== Dmel\CG8064 – GH01043p, Drosophila melanogaster [Q9VE98] ==

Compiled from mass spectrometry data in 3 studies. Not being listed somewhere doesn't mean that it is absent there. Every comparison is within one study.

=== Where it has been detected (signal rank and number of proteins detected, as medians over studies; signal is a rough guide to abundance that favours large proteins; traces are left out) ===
larva; rank 3300 of 5000 (1 study)
prepupa; rank 4800 of 6900 (1 study)

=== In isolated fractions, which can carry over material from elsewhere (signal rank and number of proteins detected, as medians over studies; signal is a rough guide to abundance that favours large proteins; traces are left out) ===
embryo, nucleus; rank 740 of 3600 (1 study)

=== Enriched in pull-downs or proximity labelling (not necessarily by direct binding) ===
UV crosslinked vs non-crosslinked — oligo-dT polyA+ RNA pull-downs from Drosophila S2 cells — quantified only in UV (n=3)